IFI30 IFI30 lysosomal thiol reductase, Gallus gallus

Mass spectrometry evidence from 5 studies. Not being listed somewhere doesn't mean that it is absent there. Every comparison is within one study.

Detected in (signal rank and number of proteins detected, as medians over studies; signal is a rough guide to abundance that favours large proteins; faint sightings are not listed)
- liver: no. 1900 of 5300 (1 study)
- bursa of Fabricius (Gallus gallus with Reticuloendotheliosis virus): no. 2200 of 5600 (1 study)
- DT40 cells: no. 2000 of 4100 (1 study)
- brain: no. 4300 of 6300 (1 study)

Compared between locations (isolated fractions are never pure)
- migrasomes (collagen) vs cell body [Gallus gallus embryo cells]: 2.3-fold higher (n=3)
- migrasomes (trypsin) vs cell body [Gallus gallus embryo cells]: 2.3-fold higher (n=2)